**fruB (Phosphotransferase system, fructose-specific EI/HPr/EIIA components), Pseudomonas putida**

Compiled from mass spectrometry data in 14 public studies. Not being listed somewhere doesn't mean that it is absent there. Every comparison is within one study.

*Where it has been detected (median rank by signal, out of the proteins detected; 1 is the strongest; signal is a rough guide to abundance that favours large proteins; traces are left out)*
- cultured cells: rank 750 of 2000 (13 studies, middle half 530 to 830)

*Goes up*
- membrane-enriched fraction of cultured Pseudomonas putida BIRD-1 ΔaepXVW mutant cells | 2-aminoethylphosphonate as sole phosphorus source vs low phosphate | 2.8-fold (n=3)

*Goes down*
- engineered Pseudomonas putida KT2440 strain grown in M9 minimal medium | L-malate added to D-alanine vs D-alanine alone | 2.9-fold (n=3)
- Pseudomonas putida KT2440 engineered strain 2595 | 24 h vs 8 h in tubes | 1.6-fold (n=3)
- Pseudomonas putida KT2440 isoprenol-producing CRISPRi strains | CRISPRi of PP_0812, PP_4189 vs control strain | 1.6-fold (n=3)
- Pseudomonas putida KT2440 CRISPRi strains engineered for isoprenol production | CRISPRi PP_0368+PP_0528+PP_0812 vs control strain | 2.8-fold (n=3)
- Pseudomonas putida KT2440 CRISPRi strains engineered for isoprenol production | CRISPRi PP_0368+PP_0751+PP_0813 vs control strain | 1.6-fold (n=3)
- Pseudomonas putida KT2440 CRISPRi strains engineered for isoprenol production | CRISPRi PP_0812+PP_0813 vs control strain | 1.8-fold (n=3)
- Pseudomonas putida KT2440 CRISPRi strains engineered for isoprenol production | CRISPRi PP_0812+PP_2136 vs control strain | 2.2-fold (n=3)
- Pseudomonas putida KT2440 CRISPRi strains engineered for isoprenol production | CRISPRi PP_0814+PP_0815+PP_1506 vs control strain | 1.8-fold (n=3)